**Hykk Hydroxylysine kinase in Drosophila melanogaster [Q9VJ68]**

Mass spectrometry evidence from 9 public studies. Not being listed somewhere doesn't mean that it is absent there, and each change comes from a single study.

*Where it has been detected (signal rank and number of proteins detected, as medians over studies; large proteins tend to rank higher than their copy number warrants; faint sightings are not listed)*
- head — rank 1700 of 5300 (3 studies, 1700 to 1800)
- midgut — rank 1200 of 2400 (1 study)
- testis — rank 2000 of 5700 (1 study)
- S2R+ cells — rank 2800 of 4300 (1 study)

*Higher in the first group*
- dissected guts of adult male Drosophila melanogaster; P. entomophila infection (6 h) vs uninfected: 1.7× (n=5)
- indirect flight muscles of adult Drosophila melanogaster; salm knockdown vs wild type: 3.1× (n=2)

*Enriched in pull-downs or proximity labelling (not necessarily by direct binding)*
- NeutrAvidin pull-downs of biotinylated proteins from fat body of Drosophila melanogaster larvae 6 h after wing imaginal disc ablation; cytosolic V5-TurboID vs lacZ without TurboID: quantified only in cytosolic V5-TurboID (n=3)